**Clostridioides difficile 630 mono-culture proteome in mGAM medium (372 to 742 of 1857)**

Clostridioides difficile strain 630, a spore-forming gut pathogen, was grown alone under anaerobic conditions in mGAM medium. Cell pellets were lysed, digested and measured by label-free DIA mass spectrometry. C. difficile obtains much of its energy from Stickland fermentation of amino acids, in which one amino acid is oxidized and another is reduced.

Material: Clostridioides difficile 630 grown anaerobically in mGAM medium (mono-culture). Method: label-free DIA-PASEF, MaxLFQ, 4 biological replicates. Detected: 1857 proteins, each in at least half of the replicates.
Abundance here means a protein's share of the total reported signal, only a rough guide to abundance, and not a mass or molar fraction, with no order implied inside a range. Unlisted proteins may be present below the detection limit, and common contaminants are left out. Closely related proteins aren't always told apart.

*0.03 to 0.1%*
Gene,Accession,Name
accB,Q187Q0,Biotin carboxyl carrier protein of acetyl-CoA carboxylase
accC,Q187P8,Biotin carboxylase
alr2,Q180W0,Alanine racemase
apt,Q183I0,Adenine phosphoribosyltransferase
aroE1,Q187E7,Shikimate dehydrogenase (NADP(+))
atpB,Q184E3,V-type ATP synthase beta chain
bglF3,Q184V3,"PTS system, beta-glucoside-specific IIABC component, bglF3"
bipA,Q185Q6,Large ribosomal subunit assembly factor BipA
cbiC,Q180S7,Cobalt-precorrin-8X methylmutase (Cobalt-precorrin isomerase) (HBA synthase)
cbiF,Q180S3,Cobalt-precorrin-4 C(11)-methyltransferase (Cobalt-precorrin-3 methylase)
cbiH,Q180S0,Cobalt-precorrin-3B C(17)-methyltransferase (Cobalt-precorrin-3 methyltransferase) (Cobalt-precorrin-3 methylase)
CD630_01450,Q18CN4,S1 RNA-binding domain-containing protein
CD630_02400,Q18CX6,Glycosyltransferase
CD630_02410,Q18CY3,phosphoserine phosphatase
CD630_02440,Q18CY0,CDP-glycerol:Poly(Glycerophosphate) glycerophosphotransferase
CD630_02790,Q18D22,Pyridoxamine 5'-phosphate oxidase family protein
CD630_03300,Q18D71,"Phospholipase, patatin family"
CD630_04510,Q188P2,Dioxygenase
CD630_04870,Q188T2,Carbon-nitrogen hydrolase
CD630_05370,Q188Y2,Stage 0 sporulation protein A homolog
CD630_05440,Q188Y6,Ornithine cyclodeaminase
CD630_05450,Q188Y7,Lipoprotein
CD630_05590,Q189A5,"Transcriptional regulator, ArsR family"
CD630_05660,Q189B1,Putative tRNA (cytidine(34)-2'-O)-methyltransferase
CD630_05870,Q189C9,Cystatin domain-containing protein
CD630_05880,Q189D5,Uncharacterized protein
CD630_06530,Q189J8,"ABC-type transport system, multidrug-family ATP-binding protein"
CD630_07121,F3Y5Y4,Uncharacterized protein
CD630_07250,Q189S1,"Bifunctional carbon monoxide dehydrogenase/acetyl-CoA synthase, subunit delta"
CD630_07280,Q189S5,CO-methylating acetyl-CoA synthase
CD630_07610,Q189V7,ATP-dependent RNA helicase CshA
CD630_07850,Q189Y0,"ABC-type transport system, ATP-binding protein"
CD630_08810,Q18A72,Band 7 domain-containing protein
CD630_08860,Q18A77,Alpha-amylase
CD630_08930,Q18A87,Iron-dependent hydrogenase
CD630_08940,Q18A86,Iron-dependent hydrogenase
CD630_09580,Q183Z2,Phage protein
CD630_11760,Q18B35,DUF177 domain-containing protein
CD630_11900,Q18B56,Acetyltransferase
CD630_12000,Q18B62,Asp23/Gls24 family envelope stress response protein
CD630_12840,Q18BE5,Membrane protein
CD630_13560,Q18BL8,CBS domain-containing protein
CD630_14590,Q18BX7,5-nitroimidazole antibiotic resistance protein
CD630_14940,Q18C15,"Transcriptional regulator, HTH-type"
CD630_15190,Q18C37,Acyltransferase
CD630_16370,Q186J2,P-type Ca(2+) transporter
CD630_17170,Q186S6,DUF917 domain-containing protein
CD630_17500,Q186V6,CoA enzyme activase
CD630_17640,Q186X2,Phenylalanyl-tRNA synthetase beta chain
CD630_17820,Q186Z2,Stage 0 sporulation protein A homolog
CD630_18920,Q187K3,"Methyltransferase, type 11 family"
CD630_18930,Q187K6,Oligonucleotide binding regulator
CD630_18980,Q187L1,Phage-related cell wall hydrolase (Endolysin)
CD630_19930,Q187V4,Decarboxylase
CD630_20480,Q188B6,"Transcriptional regulator, RpiR family"
CD630_21520,Q185U0,"Glutamyl-aminopeptidase, M42 family"
CD630_22350,Q185B1,"Transcriptional regulator, RpiR family"
CD630_22490,Q185C3,ATPase
CD630_23260,Q185K1,"PTS system, fructose/mannitol family IIB component"
CD630_23270,Q185K0,"PTS system, fructose/mannitol family IIA component"
CD630_23610,Q185N2,"ABC-type transport system,nitrate/sulfonate/taurine ATP-binding protein"
CD630_23750,Q185P6,DUF1540 domain-containing protein
CD630_23900,Q181X6,"Transcriptional regulator, beta-lactams repressor"
CD630_24340,Q182C1,DUF4342 domain-containing protein
CD630_24460,F3Y610,Aspartyl/glutamyl-tRNA amidotransferase subunit B-related
CD630_25150,Q182K1,Aminotransferase
CD630_25620,Q182Q1,Asp23/Gls24 family envelope stress response protein
CD630_25890,Q182S9,Probable endoribonuclease YicC
CD630_26190,Q182V3,Cell-division initiation protein DivIVA
CD630_26270,Q182W2,UPF0237 protein CD630_26270
CD630_26700,Q183A4,"ABC-type transport system, ATP-binding protein putative oligopeptide transport system"
CD630_26871,F3Y5V5,Uncharacterized protein
CD630_26990,Q183D4,Membrane protein
CD630_27050,Q183D9,Amidohydrolase
CD630_27170,Q183F0,Sporulation protein
CD630_28430,Q183S7,Zinc-binding dehydrogenase
CD630_29610,Q184F1,Uncharacterized protein
CD630_29630,Q184F4,"L,D-TPase catalytic domain-containing protein"
CD630_29790,Q184H2,CRISPR-associated Cas5 family protein
CD630_30130,Q184K3,"PTS system, mannose-specfic IIC component"
CD630_30150,Q184K4,"PTS system, mannose-specfic IIA component"
CD630_30180,Q184K9,Oxidoreductase
CD630_30990,Q184T6,Peptidase M20 domain-containing protein 2
CD630_31470,Q184Y5,DNA (cytosine-5-)-methyltransferase
CD630_31490,Q184Y6,DNA helicase
CD630_31500,Q184Z0,MrfA-like Zn-binding domain-containing protein
CD630_32320,Q17ZX7,UPF0597 protein CD630_32320
CD630_33550,Q180K0,Nitroreductase
CD630_33570,Q180K2,Protease/amidase
CD630_34400,Q180T9,Glycoside hydrolase-type carbohydrate-binding protein
CD630_34580,Q180V6,Membrane protein
CD630_34650,Q180W2,Uncharacterized CBS domain protein
CD630_34940,Q180Z2,Spore protein
CD630_35250,Q181C3,"ABC-type transport system, iron-family extracellular solute-binding protein"
CD630_35480,Q181E9,YaaT-like protein involved in sporulation or related to DNA replication
CD630_35650,Q181G5,"Transcriptional regulator, GntR family"
CD630_35710,Q181H5,SEC-C domain-containing protein
CD630_35950,Q181J7,Aminopeptidase
CD630_36190,Q181L9,Acyl-CoA N-acyltransferase
CD630_36560,Q181Q9,Uncharacterized protein
CD630_36680,Q181S0,"Transcriptional regulator, TPR family"
cfa,Q18CS1,Cyclopropane-fatty-acyl-phospholipid synthase
coaX,Q181F7,Type III pantothenate kinase
cobA + hemD,Q180R8,uroporphyrinogen-III C-methyltransferase
cobB,Q180T2,"Cobyrinate a,c-diamide synthase"
cobT,Q180T6,Nicotinate-nucleotide--dimethylbenzimidazole phosphoribosyltransferase
cooS1,Q189R4,Carbon monoxide dehydrogenase
cwp12,Q183N1,Cell wall binding protein cwp12
cwp14,Q183H0,Cell wall-binding protein cwp14
cwp18,Q18AP5,Cell wall-binding protein cwp18
cwp19,Q183K2,Cell surface protein cwp19
cwp25,Q18A40,Cell wall-binding protein cwp25
cwp27,Q188M7,Cell wall binding protein cwp27
cwp29,Q182K4,Cell surface protein cwp29
cwp5,Q183M2,Cell surface protein cwp5
cwpV,Q188W0,Hemagglutinin/adhesin cwpV
dapA2,Q17ZW8,4-hydroxy-tetrahydrodipicolinate synthase
dapA3,Q17ZX0,4-hydroxy-tetrahydrodipicolinate synthase
dapG,Q18BI5,Aspartokinase
dapH,Q17ZX2,"2,3,4,5-tetrahydropyridine-2,6-dicarboxylate N-acetyltransferase"
dnaE,Q180P3,DNA polymerase III subunit alpha
era,Q182C3,GTPase Era
fabH,Q18B40,Beta-ketoacyl-[acyl-carrier-protein] synthase III
fliM,Q18D13,Flagellar motor switch protein FliM
fliN,Q18CW8,Flagellar motor switch protein FliN
folP,Q18BX0,Dihydropteroate synthase
fruABC,Q185E0,"PTS system, fructose-specific IIABC component"
ftnA,Q185Y2,Ferritin
ftsH2,Q181G0,ATP-dependent zinc metalloprotease FtsH
fur,Q18BE9,"Transcriptional regulator, Fur family"
glgA,Q18A79,Glycogen synthase
glpK2,Q18BQ0,Glycerol kinase
gltX,Q18CD6,Glutamate--tRNA ligase
glyQ,Q182B9,Glycine--tRNA ligase alpha subunit
gpmI,Q181T7,"2,3-bisphosphoglycerate-independent phosphoglycerate mutase"
grdD,Q185M1,Glycine reductase complex component C subunit alpha (Protein PC alpha)
greA,Q181F4,Transcription elongation factor GreA
grpE,Q182F1,Protein GrpE
hemB,Q180R7,Delta-aminolevulinic acid dehydratase
hfq,Q187T2,RNA-binding protein Hfq
hisF,Q18C74,Imidazole glycerol phosphate synthase subunit HisF
iscS1,Q189U9,Cysteine desulfurase
ispA,Q18B64,Farnesyl diphosphate synthase
lepA,Q182F4,Elongation factor 4
leuS,Q182K8,Leucine--tRNA ligase
lexA,Q187P1,LexA repressor
lon,Q180E4,Lon protease
lplA,Q186L0,lipoate--protein ligase
map1,Q18CI4,Methionine aminopeptidase
metG,Q181D9,Methionine--tRNA ligase
metY,Q187D4,O-acetylhomoserine sulfhydrylase
mnmG,Q181S8,tRNA uridine 5-carboxymethylaminomethyl modification enzyme MnmG
motA,Q18CZ2,Flagellar motor rotation protein MotA
murE,Q182Z8,"UDP-N-acetylmuramoyl-L-alanyl-D-glutamate--2,6-diaminopimelate ligase"
murF,Q182Y9,UDP-N-acetylmuramoyl-tripeptide--D-alanyl-D-alanine ligase
mutS,Q187T6,DNA mismatch repair protein MutS
npdA,Q18BG4,NAD-dependent protein deacetylase
oppA,Q18A51,"ABC-type transport system, oligopeptide-family extracellular solute-binding protein"
opuCA,Q18A90,Quaternary amine transport ATP-binding protein
pfkA,Q180P4,ATP-dependent 6-phosphofructokinase
pflE,Q180C7,Pyruvate formate-lyase (Activating enzyme)
pgi,Q180C9,Glucose-6-phosphate isomerase
pmi,Q182H9,mannose-6-phosphate isomerase
pnp,Q18BI4,Polyribonucleotide nucleotidyltransferase
polA,Q18AY7,DNA polymerase I
prmA,Q182D8,Ribosomal protein L11 methyltransferase
proP,Q185M2,Xaa-Pro dipeptidase
prsA1,Q180Z8,Peptidylprolyl isomerase PrsA-like
purA,Q181Q7,Adenylosuccinate synthetase
pyrE,Q18CS5,Orotate phosphoribosyltransferase
pyrK,Q18CS7,Dihydroorotate dehydrogenase electron transfer subunit
recA,Q18BJ4,Protein RecA
rex,Q18CR5,Redox-sensing transcriptional repressor Rex
rnfG,Q18AZ9,Ion-translocating oxidoreductase complex subunit G
rnj,Q18BF6,Ribonuclease J
rpe1,Q182R3,Ribulose-phosphate 3-epimerase
rpmI,Q189N0,Large ribosomal subunit protein bL35
rpoN,Q181U0,RNA polymerase sigma-54 factor
rpsR,Q181R4,Small ribosomal subunit protein bS18
secA2,Q183M9,Protein translocase subunit SecA 2
selD,Q182I1,"Selenide, water dikinase"
sigA1,Q18BX5,RNA polymerase sigma factor SigA
sipL,Q181G7,Spore coat protein
srlD,Q189W7,Sorbitol 6-phosphate 2-dehydrogenase (Glucitol)
srlEa,Q189W3,"PTS system, sorbitol-specific IIB N-terminal component (Glucitol)"
stk,Q182R7,non-specific serine/threonine protein kinase
terD2,Q186J0,Tellurium resistance protein terD2
tetM,Q188V1,Tetracycline resistance protein Tn5397
thiD,Q186F5,Hydroxymethylpyrimidine/phosphomethylpyrimidine kinase
tmk,Q181E7,Thymidylate kinase
tuaG,Q183K9,"Glycosyl transferase, family 2"
ung,Q182G9,Uracil-DNA glycosylase
uvrA,Q180Q9,UvrABC system protein A

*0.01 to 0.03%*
Gene,Protein id,Name
accA,Q187P7,Acetyl-coenzyme A carboxylase carboxyl transferase subunit alpha
accD,Q187P6,Acetyl-coenzyme A carboxylase carboxyl transferase subunit beta
acoB,Q18CC3,Acetoin dehydrogenase E1 component (TPP-dependent beta subunit)
aksA,Q18A29,Trans-homoaconitate synthase
appC,Q183A8,"ABC-type transport system, oligopeptide-family permease protein"
aroK,Q187E9,Shikimate kinase
atpG,Q180W7,ATP synthase gamma chain
bglA4,Q184V1,"6-phospho-beta-glucosidase, bglA4"
bglG2,Q184V4,"Transcription antiterminator, PTS operon regulator, bglG2"
cbiJ,Q180S1,Cobalt-precorrin-6A reductase
ccpA,Q18AR8,"Transcriptional regulator, LacI family"
CD630_00080,Q18C95,DUF948 domain-containing protein
CD630_00170,Q18CA3,Nucleoid-associated protein CD630_00170
CD630_00650,Q18CF0,NADP-dependent deshydrogenase
CD630_01700,Q18CQ9,"ABC-type transport system, ATP-binding protein"
CD630_01880,Q18CT0,2-dehydropantoate 2-reductase
CD630_02080,Q18CU9,"PTS system, fructose-like IIB component"
CD630_02120,Q18CV3,Sulfatase
CD630_02300,Q18CW6,Flagellar biosynthesis protein
CD630_05190,Q188W4,Transporter gate domain protein
CD630_05770,Q189C2,Hydrolase
CD630_06680,Q189L4,Stage 0 sporulation protein A homolog
CD630_06920,Q189N7,Metallo-hydrolase/oxidoreductase
CD630_07140,Q189R1,Tetratricopeptide repeat protein
CD630_07170,Q189R3,"Bifunctional carbon monoxide dehydrogenase/acetyl-CoA synthase, accessory protein"
CD630_07240,Q189S2,"Bifunctional carbon monoxide dehydrogenase/acetyl-CoA synthase,nickel-inserting subunit"
CD630_07360,Q189S8,DUF8180 domain-containing protein
CD630_07910,Q189Y5,YigZ family protein
CD630_07960,Q189Z4,"Transcriptional regulator, LacI family"
CD630_08100,Q18A03,Flavodoxin/nitric oxide synthase
CD630_08360,Q18A31,Acetyltransferase
CD630_08980,Q18A92,UPF0371 protein CD630_08980
CD630_10650,Q18AR7,Uncharacterized protein
CD630_11220,Q18AY1,"Transcriptional regulator, RmlC-type"
CD630_11350,Q18AZ7,SH3-domain protein
CD630_12080,Q18B73,RNA-binding S4-domain protein
CD630_12160,Q18B78,Copper transporter
CD630_12280,Q18B88,"Peptidase, U32 family"
CD630_13080,Q18BH0,Ribosomal protein L7Ae/L30e/S12e/Gadd45
CD630_13250,Q18BI8,"tRNA 2-selenouridine synthase,selenophosphate-dependent Rhodanese-like domain protein"
CD630_13300,Q18BJ7,"DNA helicase, UvrD/REP type"
CD630_14810,Q18C00,Tryptophan RNA-binding attenuation protein
CD630_15420,Q18C64,Fic family protein
CD630_16140,Q186G9,"ABC-type transport system, ATP-binding protein"
CD630_16420,Q186J5,Uncharacterized protein
CD630_17290,Q186T5,Sodium:phosphate symporter
CD630_17710,Q186Y2,Monooxygenase
CD630_17800,Q186Y7,RNA methylase
CD630_17930,Q187A1,Oxidoreductase
CD630_18650,Q187H6,"DNA recombination protein Tn1549-like,CTn5-Orf24"
CD630_19340,Q187P5,Uncharacterized protein
CD630_19801,Q187U2,Thiamine-binding protein domain-containing protein
CD630_20270,Q187Z4,N-carbamoyl-L-amino acid hydrolase
CD630_20610,Q188D0,LUD domain-containing protein
CD630_21110,Q185Q0,"Transcriptional regulator, DeoR family"
CD630_21130,Q185Q2,histidine kinase
CD630_21200,Q185Q7,Probable nitronate monooxygenase
CD630_21540,Q185U1,ATP/GTP-binding protein
CD630_21780,Q185W6,"Oxidoreductase, Fe-S subunit"
CD630_21790,Q185W8,Anaerobic dehydrogenase
CD630_22110,Q186A1,"ABC-type transport system, multidrug-family ATP-binding/permease"
CD630_22160,Q186A7,Uncharacterized protein
CD630_22580,Q185D3,DUF6398 domain-containing protein
CD630_22590,Q185D2,Cupin domain protein
CD630_22610,Q185D0,"Peptidase, M24 family"
CD630_23230,Q185J7,Sugar-phosphate dehydrogenase
CD630_23400,Q185L5,Uncharacterized protein
CD630_24480,Q182D3,Threonylcarbamoyladenosine tRNA methylthiotransferase MtaB
CD630_25010,Q182I7,"Hydrolase, HAD superfamily, IIB subfamily"
CD630_25120,Q182J6,"PTS system, glucose-like IIA component"
CD630_25570,Q182P6,H+-ATPase subunit H
CD630_26260,Q182V9,UPF0210 protein CD630_26260
CD630_26680,Q183A3,"Transcription antiterminator, licT family"
CD630_26710,Q183A5,"ABC-type transport system, ATP-binding protein putative oligopeptide transport system"
CD630_26960,Q183D0,cysteine-S-conjugate beta-lyase
CD630_27010,Q183D5,Lipoprotein
CD630_27420,Q183H6,Hydrolase beta-lactamase-like
CD630_27730,Q183K8,"Glycosyl transferase, family 2"
CD630_29800,Q184H1,CRISPR-associated autoregulator DevR family protein protein
CD630_29990,Q184J0,"ABC-type transport system, iron-family extracellular solute-binding protein"
CD630_30090,Q184K0,"Pyridine nucleotide-disulphide oxidoreductase, class I"
CD630_30160,Q184K6,"Transcription antiterminator, PTS operon regulator"
CD630_30260,Q184L5,DUF2087 domain-containing protein
CD630_30310,Q184L9,"Transcription antiterminator, PTS operon regulator"
CD630_30430,Q184N0,Transglutaminase-like domain-containing protein
CD630_30740,Q184R0,Tagatose-bisphosphate aldolase
CD630_31670,Q181V7,Phosphatidylethanolamine-binding regulatory protein
CD630_32050,Q17ZU8,Nitroreductase
CD630_32840,Q180C8,"Serine protease, HrtA family"
CD630_32870,Q180D1,"Oxidoreductase, FAD dependent"
CD630_33070,Q180F1,Phosphoesterase
CD630_33250,Q180H0,Iron-sulfur cluster-binding protein
CD630_33590,Q180K4,"ABC-type transport system, ATP-binding protein"
CD630_34810,Q180Y0,Protein-tyrosine phosphatase reductase
CD630_34820,Q180X9,Threonylcarbamoyl-AMP synthase
CD630_34970,Q180Z6,Bifunctional protein
CD630_35130,Q181B2,Pilin protein
CD630_35430,Q181E1,Nicotinate phosphoribosyltransferase
CD630_35470,Q181E5,Methyltransferase
CD630_35810,Q181I3,S-adenosylmethionine-dependent methyltransferase domain-containing protein
CD630_35960,Q181J6,Methionine synthase
CD630_36070,Q181L1,Iron-sulfur assembly protein
CD630_36080,Q181L0,"ABC-type transport system, ATP-binding protein"
CD630_36460,Q181P8,"Transcriptional regulator, GntR family"
CD630_36650,Q181R9,DUF951 domain-containing protein
CD630_36660,Q181R7,Putative Se/S carrier protein-like domain-containing protein
cggR,Q181U1,"Transcriptional regulator, SorC family"
cinA,Q18BS8,Putative competence-damage inducible protein
clpB,Q187Y8,Chaperone protein ClpB
cmk,Q187C4,Cytidylate kinase
cobQ,Q180T4,Cobyric acid synthase
cysK,Q186F0,Cysteine synthase
dacF1,Q182I4,serine-type D-Ala-D-Ala carboxypeptidase
deoC,Q18C22,Deoxyribose-phosphate aldolase
fbpA,Q182T2,Rqc2 homolog RqcH
fchA,Q189R9,"Methenyltetrahydrofolate cyclohydrolase (5,10-methenyltetrahydrofolate 5-hydrolase)"
feoB2,Q180B7,Ferrous iron transport protein B
flgE,Q18CZ4,Flagellar hook protein FlgE
fliG,Q18CZ0,Flagellar motor switch protein FliG
fliN1,Q18D12,Flagellar motor switch phosphatase FliN1
fmt,Q182S2,Methionyl-tRNA formyltransferase
fruK,Q185E1,Tagatose-6-phosphate kinase
ftsK,Q18BI9,DNA FtsK/SpoIIIE translocase
glgC,Q18A75,Glucose-1-phosphate adenylyltransferase
glmU,Q181B4,Bifunctional protein GlmU
hflX,Q189Y8,GTPase HflX
hisS,Q183H5,Histidine--tRNA ligase
hslO,Q17ZW5,33 kDa chaperonin
ispG,Q185R7,4-hydroxy-3-methylbut-2-en-1-yl diphosphate synthase (flavodoxin)
jag,Q181S9,RNA-binding protein KhpB
khpA,Q18BB7,RNA-binding protein KhpA
ltaE,Q182T0,Low specificity L-threonine aldolase
malY,Q184L6,cysteine-S-conjugate beta-lyase
mcsB,Q18CB0,Protein-arginine kinase
mnmE,Q181S7,tRNA modification GTPase MnmE
modA,Q18A64,"ABC-type transport system, molybdenum-specific extracellular solute-binding protein"
mtlF,Q185K6,Mannitol-specific phosphotransferase enzyme IIA component
murB,Q180P9,UDP-N-acetylenolpyruvoylglucosamine reductase
mutS2,Q189Q3,Endonuclease MutS2
nanA,Q185B3,N-acetylneuraminate lyase
nudF,Q18B82,"Hydrolase, NUDIX family"
nusB,Q18B61,Transcription antitermination protein NusB
pepT,Q18AP6,Peptidase T
pheS,Q189P4,Phenylalanine--tRNA ligase alpha subunit
pheT,Q189P6,Phenylalanine--tRNA ligase beta subunit
potA,Q18AM3,Spermidine/putrescine import ATP-binding protein PotA
ppnP,Q186L5,Pyrimidine/purine nucleoside phosphorylase
purC,Q18CV5,Phosphoribosylaminoimidazole-succinocarboxamide synthase
purD,Q18CW4,Phosphoribosylamine--glycine ligase
purG,Q18CW2,Phosphoribosylformylglycinamidine cyclo-ligase
purL,Q18CW3,Phosphoribosylformylglycinamidine synthase
purN,Q18CW1,Phosphoribosylglycinamide formyltransferase
purR,Q181B6,"Transcriptional regulator, Purine operon repressor"
pyrC,Q18C47,Dihydroorotase
pyrD,Q18CS6,"Dihydroorotate dehydrogenase B (NAD(+)), catalytic subunit"
pyrH,Q185S7,Uridylate kinase
queA,Q183N9,S-adenosylmethionine:tRNA ribosyltransferase-isomerase
radA,Q18CB3,DNA repair protein RadA
rimM,Q18BB6,Ribosome maturation factor RimM
rimO,Q18BJ2,Ribosomal protein uS12 methylthiotransferase RimO
rimP,Q18BH3,Ribosome maturation factor RimP
rnr,Q185A2,Ribonuclease R
rplI,Q181R0,Large ribosomal subunit protein bL9
rsfS,Q182L0,Ribosomal silencing factor RsfS
rsmA,Q181C1,Ribosomal RNA small subunit methyltransferase A
selA,Q182I2,L-seryl-tRNA(Sec) selenium transferase
selB,Q182I0,Selenocysteine-specific elongation factor
spoIVA,Q182W3,Stage IV sporulation protein A
srlB,Q189W1,"PTS system, sorbitol-specific IIA component (Glucitol)"
terD1,Q186J1,Tellurium resistance protein terD1
terD4,Q187A9,Tellurium resistance protein terD4
thiI,Q189U8,Probable tRNA sulfurtransferase
thrB,Q185Q8,Homoserine kinase
thrC,Q185Q9,Threonine synthase
tkt3,Q180V7,"Transketolase, thiamine diphosphate binding subunit"
trxA1,Q184M2,Thioredoxin
vncR,Q187I9,Stage 0 sporulation protein A homolog
XdhC3,Q188G9,Xanthine dehydrogenase iron-sulfur binding subunit XdhC3